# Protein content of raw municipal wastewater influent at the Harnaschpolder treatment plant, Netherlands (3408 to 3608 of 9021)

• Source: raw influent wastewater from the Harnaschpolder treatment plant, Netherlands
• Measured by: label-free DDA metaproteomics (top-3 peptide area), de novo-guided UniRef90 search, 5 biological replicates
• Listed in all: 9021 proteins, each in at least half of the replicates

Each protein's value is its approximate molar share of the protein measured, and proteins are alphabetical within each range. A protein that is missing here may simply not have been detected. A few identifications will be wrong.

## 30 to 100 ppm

| Id | Accession | Description | Matched species |
| --- | --- | --- | --- |
| A0A1C5MDV8 | A0A1C5MDV8 | Maltose-binding periplasmic proteins/domains |  |
| A0A1C5XJ50 | A0A1C5XJ50 | Flagellin |  |
| A0A1C6GMW5 | A0A1C6GMW5 | Permease IIC component |  |
| A0A1D2UK70 | A0A1D2UK70 | Chaperonin GroEL |  |
| A0A1J5CAE4 | A0A1J5CAE4 | Uncharacterized protein |  |
| A0A1M4NET2 | A0A1M4NET2 | Chaperone protein DnaK |  |
| A0A1Y4HH99 | A0A1Y4HH99 | Phosphoglucomutase |  |
| A0A255SWA3 | A0A255SWA3 | Pyruvate:ferredoxin (Flavodoxin) oxidoreductase |  |
| A0A2G2HE26 | A0A2G2HE26 | Large ribosomal subunit protein uL6 |  |
| A0A3D1KI14 | A0A3D1KI14 | Aminotransferase |  |
| A0A3D1YAL5 | A0A3D1YAL5 | Flagellin |  |
| A0A3P1Z969 | A0A3P1Z969 | Enolase |  |
| A0A413QXH6 | A0A413QXH6 | Phosphoribosylaminoimidazolecarboxamide formyltransferase |  |
| A0A494T6C0 | A0A494T6C0 | Iron-sulfur cluster carrier protein |  |
| A0A494TE85 | A0A494TE85 | Glucose-6-phosphate isomerase |  |
| A0A4Q5U3N2 | A0A4Q5U3N2 | Large ribosomal subunit protein uL11 |  |
| A0A4Q5UWM0 | A0A4Q5UWM0 | Chaperonin GroEL |  |
| A0A521ZHQ4 | A0A521ZHQ4 | Small ribosomal subunit protein uS7 |  |
| A0A5P0XYI3 | A0A5P0XYI3 | TonB-dependent receptor |  |
| A0A6N0LI03 | A0A6N0LI03 | Glutamate dehydrogenase |  |
| A0A7V7E7E2 | A0A7V7E7E2 | Small ribosomal subunit protein uS10 |  |
| A0A7W5GWS8 | A0A7W5GWS8 | Metapyrocatechase |  |
| A0A851IES1 | A0A851IES1 | Pyruvate:ferredoxin oxidoreductase |  |
| A0A8C9G2Q8 | A0A8C9G2Q8 | Uncharacterized protein | Pavo cristatus |
| A0A919YYR0 | A0A919YYR0 | BIG2 domain-containing protein |  |
| A0A927V2G8 | A0A927V2G8 | Flagellin |  |
| A0A927YJJ5 | A0A927YJJ5 | Flagellin |  |
| A0A930SEQ2 | A0A930SEQ2 | Hydroxylamine reductase |  |
| A0A945U0R6 | A0A945U0R6 | isocitrate lyase |  |
| A0AA43HXY4 | A0AA43HXY4 | Tetracycline resistance protein TetQ |  |
| A6GS66 | A6GS66 | Ketol-acid reductoisomerase (NADP(+)) |  |
| AKL17_4620 | A0A159ZAD6 | phosphoglucomutase (alpha-D-glucose-1 6-bisphosphate-dependent) | Frigidibacter mobilis |
| Alide2_0465 | F4G3Q6 | Nitrate reductase alpha subunit | Alicycliphilus denitrificans |
| ALIPUT_02354 | B0MYY5 | Tetratricopeptide repeat protein | Alistipes putredinis |
| AN672_29700 | A0AA40NE59 | Polynucleotide phosphorylase/polyadenylase | Citrobacter freundii |
| aspC | Q6F9C7 | Aminotransferase | Acinetobacter baylyi |
| C3729_05135 | A0A2S7I708 | TonB-dependent receptor | Cloacibacterium normanense |
| C798_19300 | A0A6M3ZUR0 | ABC transporter ATP-binding protein | Herbaspirillum rubrisubalbicans |
| C7H73_15020 | A0A2P1NP66 | Cell surface protein | Pulveribacter suum |
| CEACAM5 | G3S054 | CEA cell adhesion molecule 5 | Gorilla gorilla |
| CIB84_008420 | A0A2P4SUR5 | Titin | Bambusicola thoracicus |
| CK5_22290 | D4LS17 | Carbohydrate ABC transporter substrate-binding protein CUT1 family (TC 3.A.1.1.-) | Blautia obeum |
| clpB | A0A1G7DCV8 | Chaperone protein ClpB | Desulfuromonas thiophila |
| CRV07_13700 | A0A4Q1AS74 | Peroxidase | Halarcobacter ebronensis |
| D7IZR5 | D7IZR5 | Outer membrane protein beta-barrel domain-containing protein |  |
| deoD | C7H3U4 | Uridine phosphorylase | Faecalibacterium duncaniae |
| EIMP300_20150 | A0A8S0FK40 | K Homology domain-containing protein | Escherichia coli |
| eno | A0A917SNR4 | Enolase | Pseudooceanicola nanhaiensis |
| eno | A0A0D6DY76 | Enolase | Pseudolactococcus piscium |
| eno | G6AYE0 | Enolase | Leyella stercorea |
| etfA | A0A173QU12 | Electron transfer flavoprotein large subunit | Roseburia faecis |
| etfB | A0A173T362 | Electron transfer flavoprotein small subunit | Roseburia intestinalis |
| ETQ85_12285 | A0A6C2CSJ7 | Porin | Zoogloea oleivorans |
| ETQ85_13170 | A0A6C2CRM0 | Porin | Zoogloea oleivorans |
| ETU09_00260 | A0A563DLU3 | 4Fe-4S dicluster domain-containing protein | Apibacter muscae |
| EZ216_14445 | A0A4Z0BPD7 | OmpA family protein | Ramlibacter humi |
| F7D25_08000 | A0A6G1VMU8 | TonB-dependent receptor | Segatella copri |
| F7D25_12415 | A0A6G1VNX2 | Glycoside hydrolase family 13 protein | Segatella copri |
| F7D73_07985 | A0A6G1U013 | Glycoside hydrolase family 13 protein | Segatella copri |
| F7D73_14635 | A0A6G1U3L6 | Imelysin | Segatella copri |
| fadL | A0A267CAQ5 | Outer membrane protein transport protein OMPP1/FadL/TodX family | Pseudomonas fragi |
| fhs | A0AAE3ECG6 | Formate--tetrahydrofolate ligase | Hominifimenecus microfluidus |
| FOZ74_00210 | A0A5B8RTG4 | 30S ribosomal protein S1 | Comamonas flocculans |
| FP2_24230 | D4K0E7 | ABC-type sugar transport system periplasmic component | Faecalibacterium prausnitzii |
| fusA | A0A143Z0U1 | Elongation factor G | Trichococcus ilyis |
| fusA_2 | A0A0P0LCN9 | Tetracycline resistance protein TetQ | Phocaeicola vulgatus |
| gap | A0A3R9WWI3 | Glyceraldehyde-3-phosphate dehydrogenase | Salibacterium salarium |
| gap | Q9ALW2 | Glyceraldehyde-3-phosphate dehydrogenase | Streptococcus agalactiae |
| gap | A0A937FEV1 | Glyceraldehyde-3-phosphate dehydrogenase | Clostridium paridis |
| Gapdh | A0A1Q9D8B3 | phosphopyruvate hydratase | Symbiodinium microadriaticum |
| GCWU000342_00195 | C4G823 | Rubrerythrin | Shuttleworthella satelles |
| glkA | A0A0P0M5F9 | Glucokinase | Phocaeicola vulgatus |
| glnA | A0AAE7BBP1 | Glutamine synthetase | Arcobacter venerupis |
| gltA | A0A347TN95 | Citrate synthase | Malaciobacter marinus |
| glyA_1 | A0A1C0B6L5 | Serine hydroxymethyltransferase | Aliarcobacter thereius |
| gyrA | A0AA96DWF4 | DNA gyrase subunit A | Arcobacter sp. AZ-2023 |
| gyrA | A0A7G9LQ11 | DNA gyrase subunit A | Aliarcobacter cryaerophilus |
| hag_2 | A0A0L6ZDI9 | Flagellin | Clostridium homopropionicum |
| HMPREF1064_00418 | I8WMA7 | DUF4301 domain-containing protein | Phocaeicola dorei |
| HMPREF1171_02414 | K1JB89 | Ferritin/DPS protein domain-containing protein | Aeromonas dhakensis |
| HMPREF9447_04711 | K9EFR2 | Phosphoglucomutase | Bacteroides oleiciplenus |
| HMPREF9453_01387 | H1D199 | Lipoyl-binding domain-containing protein | Dialister succinatiphilus |
| HOO34_08260 | A0A7G9LLX7 | OmpA family protein | Aliarcobacter cryaerophilus |
| ilvC | Q6F821 | Ketol-acid reductoisomerase (NADP(+)) | Acinetobacter baylyi |
| JEQ12_014878 | A0A6P7DY93 | L-lactate dehydrogenase | Ovis aries |
| LDHB | K0IT60 | L-lactate dehydrogenase | Bubalus bubalis |
| lpp | A0A3L0W7M7 | Major outer membrane lipoprotein Lpp | Escherichia coli |
| M622_01335 | S9ZS79 | Ferritin | Thauera terpenica |
| M8B2U4 | M8B2U4 | Uncharacterized protein | Aegilops tauschii |
| malP_2 | A0A173U9C8 | Alpha-1 4 glucan phosphorylase | Agathobacter rectalis |
| mrp | A0A7L5JSE3 | Iron-sulfur cluster carrier protein | Aliarcobacter cibarius |
| MYH1 | H2QCA0 | Myosin heavy chain 1 | Pan troglodytes |
| P80356 | P80356 | Avenin-3 | Avena sativa |
| pckA | D4S1L4 | Phosphoenolpyruvate carboxykinase (ATP) | Eshraghiella crossota |
| pckA | A0A0X8G667 | Phosphoenolpyruvate carboxykinase (ATP) | Lutibacter profundi |
| peb4 | A0A6M8ETC6 | Major antigenic peptide / PpiC-type peptidyl-prolyl cis-trans isomerase | Arcobacter acticola |
| PKM | A0A8I5YLM6 | Pyruvate kinase | Pongo abelii |
| pnp | A0A1B7IJW5 | Polyribonucleotide nucleotidyltransferase | Buttiauxella brennerae |
| pnp | A0A1H9GCN1 | Polyribonucleotide nucleotidyltransferase | Giesbergeria anulus |
| pnp | A8AQ53 | Polyribonucleotide nucleotidyltransferase | Citrobacter koseri |
| pnp_2 | A0A377DMK3 | polyribonucleotide nucleotidyltransferase | Escherichia coli |
| pnp_3 | A0A485D8Q9 | polyribonucleotide nucleotidyltransferase | Raoultella planticola |
| pnp_3 | A0A2X2WII0 | Polyribonucleotide nucleotidyltransferase | Citrobacter koseri |
| porA | A0A173SD86 | Pyruvate:ferredoxin oxidoreductase | Anaerobutyricum hallii |
| ptsG_2 | A0A173UFC7 | EIICBA-Glc | Faecalibacterium prausnitzii |
| purA | A0A4Q0V691 | Adenylosuccinate synthetase | Arcobacter cloacae |
| Q90627 | Q90627 | Trypsin I-P1 | Gallus gallus |
| R5DA85 | R5DA85 | Fructose-1 6-bisphosphate aldolase class II |  |
| R5VDM0 | R5VDM0 | Carbohydrate ABC transporter substrate-binding protein CUT1 family (TC 3.A.1.1.-) |  |
| rbr3A | A0A173SJJ0 | NADH peroxidase | Roseburia intestinalis |
| rhaA | D1PEF8 | L-rhamnose isomerase | Segatella copri |
| RILFYP67_02526 | A0A6N3G7J0 | Extracellular solute-binding protein | Roseburia intestinalis |
| rplB | A0A6M4YWQ7 | Large ribosomal subunit protein uL2 | Aeromonas media |
| rplC | A0A143YW88 | Large ribosomal subunit protein uL3 | Trichococcus ilyis |
| rplE | A0A1C6IMX8 | Large ribosomal subunit protein uL5 | uncultured Anaerotruncus |
| rplN | A5FMZ0 | Large ribosomal subunit protein uL14 | Flavobacterium johnsoniae |
| rplT | A0A015U8P2 | Large ribosomal subunit protein bL20 | Bacteroides fragilis |
| rplT | Q6F868 | Large ribosomal subunit protein bL20 | Acinetobacter baylyi |
| rpoB | Q6FF90 | DNA-directed RNA polymerase subunit beta | Acinetobacter baylyi |
| rpoC | A6GYT9 | DNA-directed RNA polymerase subunit beta' | Flavobacterium psychrophilum |
| rpsE | A0A1E5UAU2 | Small ribosomal subunit protein uS5 | Cloacibacterium normanense |
| SAMN02745207_00959 | A0A1M5SIR0 | Pyruvate:ferredoxin oxidoreductase | Clostridium grantii |
| SAMN02745977_00564 | A0A1H8E643 | Starvation-inducible DNA-binding protein | Brachymonas denitrificans |
| SAMN04489708_11545 | A0A1H0TG75 | RNA recognition motif. (A.k.a. RRM RBD or RNP domain) | Paracidovorax cattleyae |
| SAMN05216221_0456 | A0A1H1MAM2 | Aconitate hydratase | Pseudomonas oryzae |
| SAMN05428957_11220 | A0A1G9VBR8 | Outer membrane protein (Porin) | Oryzisolibacter propanilivorax |
| SAMN05660349_02216 | A0A1T5D3V8 | Biopolymer transport protein ExbB | Parabacteroides chartae |
| sdhA | D1W8C3 | Succinate dehydrogenase flavoprotein subunit | Hoylesella buccalis |
| sdhB | A0A147GLY3 | Succinate dehydrogenase iron-sulfur subunit | Pseudacidovorax intermedius |
| sucD | A0A1V3U328 | Succinate--CoA ligase | Elizabethkingia meningoseptica |
| susC_7 | A0A0P0L1U3 | Carboxypeptidase regulatory-like domain protein | Phocaeicola vulgatus |
| Tharo_0544 | A0A2R4BJI8 | Nitrous-oxide reductase | Thauera aromatica |
| thl | A0A810Q8C2 | Acetyl-CoA acetyltransferase | Vescimonas coprocola |
| tkt_2 | A0A0N7J794 | Transketolase | Phocaeicola vulgatus |
| Tola_1258 | C4LE54 | Fructose-bisphosphate aldolase | Tolumonas auensis |
| TPAS_2475 | A0A1W1II95 | Six-hairpin glycosidase | Trichococcus pasteurii |
| tuf | A6LE88 | Elongation factor Tu | Parabacteroides distasonis |
| tuf | Q1JXE6 | Elongation factor Tu | Desulfuromonas acetoxidans |
| U2DIX3 | U2DIX3 | Acetate kinase |  |
| UniRef100_UPI0003D8454D | UniRef100_UPI0003D8454D | aspartate ammonia-lyase |  |
| UniRef100_UPI0005A94F71 | UniRef100_UPI0005A94F71 | porin OmpA |  |
| UniRef100_UPI000824847C | UniRef100_UPI000824847C | DNA gyrase subunit A |  |
| UniRef100_UPI0008D928EA | UniRef100_UPI0008D928EA | pyruvate:ferredoxin (flavodoxin) oxidoreductase |  |
| UniRef100_UPI0011192747 | UniRef100_UPI0011192747 | maltose/maltodextrin ABC transporter substrate-binding protein MalE |  |
| UniRef100_UPI00112F2E70 | UniRef100_UPI00112F2E70 | DNA gyrase subunit A |  |
| UniRef100_UPI00112F7465 | UniRef100_UPI00112F7465 | flagellin |  |
| UniRef100_UPI0013DD942F | UniRef100_UPI0013DD942F | pyruvate dehydrogenase (acetyl-transferring) homodimeric type |  |
| UniRef100_UPI00164AC368 | UniRef100_UPI00164AC368 | Mrp/NBP35 family ATP-binding protein |  |
| UniRef100_UPI0019216100 | UniRef100_UPI0019216100 | aspartate ammonia-lyase |  |
| UniRef100_UPI00196BACB9 | UniRef100_UPI00196BACB9 | aspartate ammonia-lyase |  |
| UniRef100_UPI0020C5B59D | UniRef100_UPI0020C5B59D | ribose-phosphate pyrophosphokinase |  |
| UniRef100_UPI0021B28B6A | UniRef100_UPI0021B28B6A | DNA gyrase subunit A |  |
| UniRef100_UPI0021B56265 | UniRef100_UPI0021B56265 | DNA gyrase subunit A |  |
| UniRef100_UPI0021B603FD | UniRef100_UPI0021B603FD | DNA gyrase subunit A |  |
| UniRef100_UPI0021B68D8A | UniRef100_UPI0021B68D8A | flagellin |  |
| UniRef100_UPI00258B022E | UniRef100_UPI00258B022E | porin family protein |  |
| UniRef100_UPI0026DACEBC | UniRef100_UPI0026DACEBC | 30S ribosomal protein S1 |  |
| UniRef100_UPI0029314452 | UniRef100_UPI0029314452 | 50S ribosomal protein L7/L12 |  |
| UniRef100_UPI002A0A0E9B | UniRef100_UPI002A0A0E9B | 50S ribosomal protein L7/L12 |  |
| UniRef100_UPI002AA90CA0 | UniRef100_UPI002AA90CA0 | 50S ribosomal protein L7/L12 |  |
| UniRef90_UPI000417EAF1 | UniRef90_UPI000417EAF1 | flagellin |  |
| UniRef90_UPI00041C63B2 | UniRef90_UPI00041C63B2 | RagB/SusD family nutrient uptake outer membrane protein |  |
| UniRef90_UPI00046A3B15 | UniRef90_UPI00046A3B15 | tetratricopeptide repeat protein |  |
| UniRef90_UPI00056C27C0 | UniRef90_UPI00056C27C0 | fructose-6-phosphate aldolase |  |
| UniRef90_UPI0005CBD16A | UniRef90_UPI0005CBD16A | polyribonucleotide nucleotidyltransferase |  |
| UniRef90_UPI0008173346 | UniRef90_UPI0008173346 | serine hydroxymethyltransferase |  |
| UniRef90_UPI0008318FFD | UniRef90_UPI0008318FFD | serine hydroxymethyltransferase |  |
| UniRef90_UPI000B6D6CB6 | UniRef90_UPI000B6D6CB6 | 2 3 4 5-tetrahydropyridine-2 6-dicarboxylate N-succinyltransferase |  |
| UniRef90_UPI001030E835 | UniRef90_UPI001030E835 | glucose-6-phosphate isomerase |  |
| UniRef90_UPI0011072E26 | UniRef90_UPI0011072E26 | Ig-like domain-containing protein |  |
| UniRef90_UPI00116AA22A | UniRef90_UPI00116AA22A | NADP-specific glutamate dehydrogenase |  |
| UniRef90_UPI00118957B2 | UniRef90_UPI00118957B2 | 6-phospho-alpha-glucosidase |  |
| UniRef90_UPI0012E18F5B | UniRef90_UPI0012E18F5B | flagellin |  |
| UniRef90_UPI0013D84F06 | UniRef90_UPI0013D84F06 | phosphoribosylaminoimidazolesuccinocarboxamide synthase |  |
| UniRef90_UPI00156D78A8 | UniRef90_UPI00156D78A8 | L-arabinose isomerase |  |
| UniRef90_UPI0018E86839 | UniRef90_UPI0018E86839 | penicillin acylase family protein |  |
| UniRef90_UPI001933D480 | UniRef90_UPI001933D480 | OmpA family protein |  |
| UniRef90_UPI001C490587 | UniRef90_UPI001C490587 | TonB-dependent receptor |  |
| UniRef90_UPI001C703A87 | UniRef90_UPI001C703A87 | L-threonine dehydrogenase |  |
| UniRef90_UPI001C8E33AA | UniRef90_UPI001C8E33AA | glucose-6-phosphate isomerase |  |
| UniRef90_UPI001CFC46C1 | UniRef90_UPI001CFC46C1 | heavy chain of 1D8 |  |
| UniRef90_UPI002114F1B4 | UniRef90_UPI002114F1B4 | TonB-dependent receptor |  |
| UniRef90_UPI0021B687B7 | UniRef90_UPI0021B687B7 | serine hydroxymethyltransferase |  |
| UniRef90_UPI0022221670 | UniRef90_UPI0022221670 | type I glyceraldehyde-3-phosphate dehydrogenase |  |
| UniRef90_UPI0022709962 | UniRef90_UPI0022709962 | chaperonin GroEL |  |
| UniRef90_UPI0022B96C7F | UniRef90_UPI0022B96C7F | methionine synthase |  |
| UniRef90_UPI0023B0E560 | UniRef90_UPI0023B0E560 | TolC family outer membrane protein |  |
| UniRef90_UPI0023E8F5A0 | UniRef90_UPI0023E8F5A0 | apolipoprotein D isoform X1 |  |
| UniRef90_UPI0023F44632 | UniRef90_UPI0023F44632 | phospho-sugar mutase |  |
| UniRef90_UPI0025E9770C | UniRef90_UPI0025E9770C | phosphoribosylaminoimidazolecarboxamide formyltransferase |  |
| UniRef90_UPI00261FF7CE | UniRef90_UPI00261FF7CE | phosphoribosylaminoimidazolecarboxamide formyltransferase |  |
| UniRef90_UPI0026201E4D | UniRef90_UPI0026201E4D | NADP-specific glutamate dehydrogenase |  |
| UniRef90_UPI0027E4C604 | UniRef90_UPI0027E4C604 | SusC/RagA family TonB-linked outer membrane protein |  |
| UniRef90_UPI00287411DE | UniRef90_UPI00287411DE | major outer membrane protein |  |
| UniRef90_UPI0028DFD497 | UniRef90_UPI0028DFD497 | 30S ribosomal protein S7 |  |
| UniRef90_UPI002B5A1EBE | UniRef90_UPI002B5A1EBE | isocitrate lyase |  |
| UniRef90_UPI002DD6385E | UniRef90_UPI002DD6385E | catechol 2 3-dioxygenase |  |
| UniRef90_UPI002FCB8309 | UniRef90_UPI002FCB8309 | acetoacetyl-CoA reductase |  |
| UniRef90_UPI002FD96FA3 | UniRef90_UPI002FD96FA3 | porin |  |
| VTG2 | P02845 | Vitellogenin-2 | Gallus gallus |
| W5QGD1 | W5QGD1 | L-lactate dehydrogenase |  |